# LSS (Lanosterol synthase) in Bos taurus

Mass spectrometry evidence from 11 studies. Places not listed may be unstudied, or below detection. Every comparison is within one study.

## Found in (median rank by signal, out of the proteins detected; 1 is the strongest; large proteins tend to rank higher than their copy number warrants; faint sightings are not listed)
milk somatic cells — no. 180 of 1500 (1 study)
sour cream (microbial community with Bos taurus) — no. 100 of 400 (1 study)
corpus luteum — no. 330 of 1700 (1 study)
cumulus cells — no. 370 of 2100 (1 study)
granulosa cells — no. 860 of 4100 (1 study)
testis — no. 1200 of 4400 (1 study)
MDBK cells — no. 1400 of 3100 (1 study)
MDBK cells (Bos taurus with Caprine alphaherpesvirus 1) — no. 1500 of 3100 (1 study)
kidney — no. 2900 of 5200 (1 study)
arcuate nucleus — no. 2700 of 4300 (1 study)
myoblasts — no. 2800 of 4800 (1 study)

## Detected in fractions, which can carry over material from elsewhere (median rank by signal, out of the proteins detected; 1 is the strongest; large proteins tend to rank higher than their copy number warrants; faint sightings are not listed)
liver, membranes — no. 310 of 1000 (1 study)

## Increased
conventional differentiation medium vs undifferentiated myoblasts in myoblast medium — primary bovine myoblast lines derived from skeletal muscle and expanded in culture — 1.8× (n=2)